**Smim13 (Small integral membrane protein 13) in Mus musculus**

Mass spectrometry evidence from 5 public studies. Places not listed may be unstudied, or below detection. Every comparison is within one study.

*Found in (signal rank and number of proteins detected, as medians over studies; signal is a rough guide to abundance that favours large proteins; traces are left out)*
hippocampal neurons  no. 4900 of 8000 (1 study)

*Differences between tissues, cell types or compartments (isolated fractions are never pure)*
dorsal spinal cord vs dorsal root ganglia, in Mus musculus: quantified only in Spinal cord (n=6)

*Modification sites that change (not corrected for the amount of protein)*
S50 phosphorylation (E9Q942): JAK2 V617F vs wild-type JAK2, both untreated, in mouse Ba/F3 pro-B cells expressing JAK2: 1.6x higher (n=4)
S59 phosphorylation (E9Q942): ruxolitinib and EPO vs EPO alone, wild-type JAK2, in mouse Ba/F3 pro-B cells expressing JAK2: quantified only in WT RUX+EPO (n=4)
S59 and/or S61 phosphorylation (E9Q942): Fgfr2 lacking exon 18 overexpression vs GFP, in mouse NMuMG mammary epithelial cells stably expressing the indicated construct: quantified only in Fgfr2-dE18 (n=4)
S61 phosphorylation (E9Q942): Ybx1 shRNA knockdown vs non-targeting shRNA, in mouse Ba/F3 pro-B cells expressing JAK2 V617F: quantified only in shNT control (n=4)
S61 phosphorylation (E9Q942): quizartinib (1.5 h) vs untreated, in mouse Ba/F3 cells expressing FLT3-ITD with the insertion in the juxtamembrane domain: 4.7x higher (n=4)
S70 phosphorylation (E9Q942): JAK2 V617F vs wild-type JAK2, both untreated, in mouse Ba/F3 pro-B cells expressing JAK2: 2.1x higher (n=4)
S70 phosphorylation (E9Q942): EPO vs untreated, wild-type JAK2, in mouse Ba/F3 pro-B cells expressing JAK2: 1.9x higher (n=4)
S70 phosphorylation (E9Q942): ruxolitinib and EPO vs EPO alone, wild-type JAK2, in mouse Ba/F3 pro-B cells expressing JAK2: 3x lower (n=4)
S70 phosphorylation (E9Q942): quizartinib (24 h) vs untreated, in mouse Ba/F3 cells expressing FLT3-ITD with the insertion in the juxtamembrane domain: 2.2x lower (n=4)